FBXO6 (F-box protein 6), Sus scrofa [F1RF93]

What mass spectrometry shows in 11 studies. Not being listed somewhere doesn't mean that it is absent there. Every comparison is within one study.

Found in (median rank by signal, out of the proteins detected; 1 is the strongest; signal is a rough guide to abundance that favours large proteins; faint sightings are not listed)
- artery [no. 1200 of 2100 (1 study)]
- lung [no. 2400 of 6100 (1 study)]
- jejunum [no. 1800 of 3500 (1 study)]
- caudate nucleus [no. 2300 of 5100 (1 study)]
- duodenum [no. 2000 of 3500 (1 study)]
- proximal colon [no. 2000 of 3500 (1 study)]
- cerebral cortex [no. 2400 of 4600 (1 study)]
- pituitary gland [no. 2800 of 6400 (1 study)]
- lung lower lobe [no. 2000 of 3200 (1 study)]
- lung upper lobe [no. 2000 of 2900 (1 study)]
- anterior pituitary cells [no. 3100 of 6400 (1 study)]
- pancreatic ductal organoids [no. 4300 of 8300 (1 study)]
- pancreas [no. 4200 of 6500 (2 studies, 3700 to 4700)]

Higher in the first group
- longissimus dorsi muscle of small-body Lijiang pigs | 6 months vs 0 months old, small-body Lijiang pigs | 2.5x (n=3)